# Brain cDNA, clone: QtrA-13656, similar to human glycogenin (GYG) (GYG1), Macaca fascicularis

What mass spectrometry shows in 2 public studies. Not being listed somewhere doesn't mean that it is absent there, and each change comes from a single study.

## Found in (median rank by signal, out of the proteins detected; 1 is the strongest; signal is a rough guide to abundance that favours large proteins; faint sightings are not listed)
spinal cord — rank 890 of 5200 (1 study)
cerebral cortex — rank 2000 of 5300 (1 study)

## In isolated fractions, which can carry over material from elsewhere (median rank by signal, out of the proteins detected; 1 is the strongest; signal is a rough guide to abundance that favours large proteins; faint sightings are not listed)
cerebral cortex, synaptosomes — rank 1200 of 7900 (1 study)